# ZMO0605 Flagellar hook-associated protein 1 in Zymomonas mobilis

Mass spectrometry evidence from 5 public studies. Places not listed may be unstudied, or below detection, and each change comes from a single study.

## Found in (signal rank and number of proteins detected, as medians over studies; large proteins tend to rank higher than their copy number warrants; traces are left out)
- cultured cells — #600 of 1500 (5 studies, 520 to 760)

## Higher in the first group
- extracellular fraction (culture supernatant) of Zymomonas mobilis ZM4 expressing Caulobacter crescentus glycosyl hydrolase GH3 | sucrose-adapted growth vs glucose growth | 1.6-fold (n=3)

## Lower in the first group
- cell pellets of Zymomonas mobilis ZM4 expressing Caulobacter crescentus glycosyl hydrolase GH3 | cellobiose-adapted growth vs glucose growth | 2.1-fold (n=3)
- Zymomonas mobilis ZM4 cells grown in rich medium with glucose | aerobic vs anaerobic growth, rich medium, stationary phase | 2-fold (n=3)
- anaerobic minimal-medium cultures of Zymomonas mobilis ZM4 grown on glucose | ammonium-limited shift to N2 fixation (1 h) vs ammonium-replete control at 1 h | 1.9-fold (n=2)
- anaerobic minimal-medium cultures of Zymomonas mobilis ZM4 grown on glucose | ammonium-limited shift to N2 fixation (2 h) vs ammonium-replete control at 2 h | 3-fold (n=2)
- anaerobic minimal-medium cultures of Zymomonas mobilis ZM4 grown on glucose | 6 h vs first sample during ammonium-limited shift to N2 fixation | 1.9-fold (n=3)
- Zymomonas mobilis ZM4 cultures grown anaerobically | 100% hydrolysate vs minimal medium | 2.1-fold (n=3)
- Zymomonas mobilis ZM4 cultures grown anaerobically | 0.1 M isobutanol vs untreated minimal medium | 1.5-fold (n=4)
- Zymomonas mobilis ZM4 cultures grown anaerobically | 0.15 M isobutanol vs untreated minimal medium | 3.5-fold (n=4)